# Enterococcus faecalis Thioredoxin-like fold domain-containing protein (EF_0770) [Q837R1]

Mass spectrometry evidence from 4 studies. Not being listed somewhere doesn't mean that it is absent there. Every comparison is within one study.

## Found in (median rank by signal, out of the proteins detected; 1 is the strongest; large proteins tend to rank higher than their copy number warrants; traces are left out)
- cultured cells	no. 200 of 1700 (2 studies, 130 to 270)

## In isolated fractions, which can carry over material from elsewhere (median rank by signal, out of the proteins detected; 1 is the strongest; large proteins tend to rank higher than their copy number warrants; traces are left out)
- cultured cells, soluble fraction	no. 240 of 1500 (1 study)

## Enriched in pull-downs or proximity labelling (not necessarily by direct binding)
- probe-labelled Enterococcus faecalis V583 cells, avidin pull-down | probe A-PM-P1 50 µM vs DMSO | 4.4-fold (n=3)
- probe-labelled Enterococcus faecalis V583 cells, avidin pull-down | probe A-PM-P2 50 µM vs DMSO | 2.2-fold (n=4)